PC 42:1

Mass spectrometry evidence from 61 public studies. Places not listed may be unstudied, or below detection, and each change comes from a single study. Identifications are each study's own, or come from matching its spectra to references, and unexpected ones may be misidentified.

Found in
blood serum (Homo sapiens) — 5 studies
blood plasma (Mus musculus) — 4 studies
liver (Mus musculus) — 4 studies
blood plasma (Homo sapiens) — 3 studies
kidney (Mus musculus) — 3 studies
sciatic nerve (Mus musculus) — 3 studies
blood serum (Rattus norvegicus) — 3 studies
brain (Mus musculus) — 2 studies
blood serum (Mus musculus) — 2 studies
skeletal muscle (Mus musculus) — 2 studies
cerebral cortex (Mus musculus) — 2 studies
lung airways (Mus musculus) — 2 studies
lung (Mus musculus) — 2 studies
blood plasma (Rattus norvegicus) — 2 studies
eggs (Aedes albopictus) — 1 study
blood serum (Bos taurus) — 1 study
skeletal muscle (Danio rerio) — 1 study
HEK293 cells (Homo sapiens) — 1 study
urine (Homo sapiens) — 1 study
Huh7 cells (Homo sapiens) — 1 study
Huh-7 Lok cells (Homo sapiens) — 1 study
subcutaneous adipose tissue (Homo sapiens) — 1 study
BT-549 cells (Homo sapiens) — 1 study
melanoma xenograft tumor (Homo sapiens with Mus musculus) — 1 study
22Rv1 cells (Homo sapiens) — 1 study
induced pluripotent stem cells (Homo sapiens) — 1 study
pluripotent stem cells (Homo sapiens) — 1 study
definitive endoderm (Homo sapiens) — 1 study
anterior foregut endoderm (Homo sapiens) — 1 study
lung progenitor cells (Homo sapiens) — 1 study
HCT116 cells (Homo sapiens) — 1 study
umbilical cord blood plasma (Homo sapiens) — 1 study
cord blood plasma (Homo sapiens) — 1 study
HEK293T cells (Homo sapiens) — 1 study
A375 cells (Homo sapiens) — 1 study
U2OS cells (Homo sapiens) — 1 study
feces (Homo sapiens) — 1 study
MIA PaCa-2 cells (Homo sapiens) — 1 study
frontal cortex (Homo sapiens) — 1 study
blood (Homo sapiens) — 1 study
foreskin fibroblasts (Homo sapiens with human cytomegalovirus) — 1 study
foreskin fibroblasts (Homo sapiens) — 1 study
foreskin fibroblasts (Homo sapiens with Human betaherpesvirus 5) — 1 study
umbilical vein endothelial cells (Homo sapiens) — 1 study
ARPE-19 cells (Homo sapiens) — 1 study
MRC-5 cells (Homo sapiens) — 1 study
MRC-9 cells (Homo sapiens) — 1 study
foreskin fibroblasts (Human betaherpesvirus 5) — 1 study
umbilical vein endothelial cells (Human betaherpesvirus 5) — 1 study
ARPE-19 cells (Human betaherpesvirus 5) — 1 study
MRC-5 cells (Human betaherpesvirus 5) — 1 study
MRC-9 cells (Human betaherpesvirus 5) — 1 study
brain (Mesocricetus auratus) — 1 study
C2C12 cells (Mus musculus) — 1 study
brown adipose tissue (Mus musculus) — 1 study
ear skin (Mus musculus) — 1 study
eye (Mus musculus) — 1 study
small intestine (Mus musculus) — 1 study
retina (Mus musculus) — 1 study
dorsal root ganglion (Mus musculus) — 1 study
epididymal adipose tissue (Mus musculus) — 1 study
RAW264.7 cells (Mus musculus) — 1 study
lung (Mus musculus with Mycobacterium tuberculosis) — 1 study
mPDAC1 cells (Mus musculus) — 1 study
pancreatic cancer cells (Mus musculus) — 1 study
feces (Mus musculus) — 1 study
blood serum (Oncorhynchus mykiss) — 1 study
supraspinatus muscle (Rattus norvegicus) — 1 study
distal colon (Rattus norvegicus) — 1 study
colon (Rattus norvegicus) — 1 study
intestinal neoplasm (Rattus norvegicus) — 1 study
hippocampus (Rattus norvegicus) — 1 study
gastrocnemius muscle (Rattus norvegicus) — 1 study
kidney (Rattus norvegicus) — 1 study
lung (Rattus norvegicus) — 1 study
cultured cells (Trypanosoma brucei brucei) — 1 study

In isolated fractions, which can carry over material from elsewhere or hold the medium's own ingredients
culture medium (Cricetulus griseus) — 1 study
endometrial mesenchymal stem cells, culture medium (Homo sapiens) — 1 study
frontal cortex, extracellular vesicles (Homo sapiens) — 1 study
RAW264.7 cells, dense microsomes (Mus musculus) — 1 study
RAW264.7 cells, mitochondria (Mus musculus) — 1 study
RAW264.7 cells, nucleus (Mus musculus) — 1 study
RAW264.7 cells, plasma membrane (Mus musculus) — 1 study
skeletal muscle, mitochondria (Mus musculus) — 1 study
gastrocnemius muscle, mitochondria (Rattus norvegicus) — 1 study

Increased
long-chain triglyceride ketogenic diet vs control diet [plasma of mice bearing WM3000 human melanoma xenografts]: 1.7× (n=12)
LCT-MCT ketogenic diet vs control diet [plasma of mice bearing WM3000 human melanoma xenografts]: 1.8× (n=12)
long-chain triglyceride ketogenic diet vs control diet [plasma of mice bearing WM3311 human melanoma xenografts]: 1.6× (n=10)
LCT-MCT ketogenic diet vs control diet [plasma of mice bearing WM3311 human melanoma xenografts]: 1.7× (n=10); this study has 2 more such comparisons
fish oil vs control [colon of rats]: 1.6× (n=3)
HCMV infection vs mock infection, 72 h post-infection [human foreskin fibroblast (HFF) cells grown to confluence and serum-starved]: 1.8× (n=3)
HCMV infection vs mock infection, 96 h post-infection [human foreskin fibroblast (HFF) cells grown to confluence and serum-starved]: 1.6× (n=3)
outer layer of 3D spheroid vs 2D monolayer [human HCT 116 colon carcinoma cells]: 1.5× (n=4)
aged (112 weeks) vs young (8 weeks) [liver of male C57BL/6J mice]: 2.6× (n=5)
lipid-depleted vs lipid-replete serum, in TIFM [KrasG12D; Trp53-null mouse pancreatic ductal adenocarcinoma cells (mPDAC1) cultured in TIFM]: 2.3× (n=3)
60 days after rotator cuff tear vs before tear [left supraspinatus muscle of rats]: 2.8× (n=5)

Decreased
5% β-glucan diet vs control diet, 6 weeks [blood serum of rainbow trout]: 1.6× (n=10)
aged (112 weeks) vs young (8 weeks) [cerebral cortex of male C57BL/6J mice]: 2.3× (n=5)
4 weeks after Mycobacterium tuberculosis infection vs uninfected [lung of adult female BALB/c mice]: 1.8× (n=6)
12 weeks after Mycobacterium tuberculosis infection vs uninfected [lung of adult female BALB/c mice]: 2.6× (n=5)
alpha-eleostearic acid (50 uM, 24 h) vs vehicle, in RPMI [mouse pancreatic ductal adenocarcinoma mPDAC1 cells cultured in RPMI]: 1.7× (n=3)
alpha-eleostearic acid (50 uM, 24 h) vs vehicle, in TIFM [mouse pancreatic ductal adenocarcinoma mPDAC1 cells cultured in tumor interstitial fluid medium (TIFM)]: 1.6× (n=3)
alpha-eleostearic acid (50 uM, 24 h) vs vehicle, in TIFM plus arginine [mouse pancreatic ductal adenocarcinoma mPDAC1 cells cultured in TIFM supplemented with arginine (1.149 mM)]: 2.1× (n=3)
tung oil-BSA vs fatty acid-free BSA, cells in TIFM [mouse mPDAC1 pancreatic cancer cells cultured in TIFM (tumor interstitial fluid medium)]: 3.2× (n=3)
arginine supplementation (1.149 mM) vs none, in TIFM with lipid-replete serum [KrasG12D; Trp53-null mouse pancreatic ductal adenocarcinoma cells (mPDAC1) cultured in TIFM supplemented with 1.149 mM arginine vs KrasG12D; Trp53-null mouse pancreatic ductal adenocarcinoma cells (mPDAC1) cultured in TIFM]: 3.2× (n=3)
mdx/mTR vs wild type [tibialis anterior muscle of mice]: 1.5× (n=6)
dimerizer (8 h) vs untreated [human U2OS osteosarcoma cells expressing Dmr-PERK]: 1.6× (n=3)
dimerizer (24 h) vs untreated [human U2OS osteosarcoma cells expressing Dmr-PERK]: 2.9× (n=3)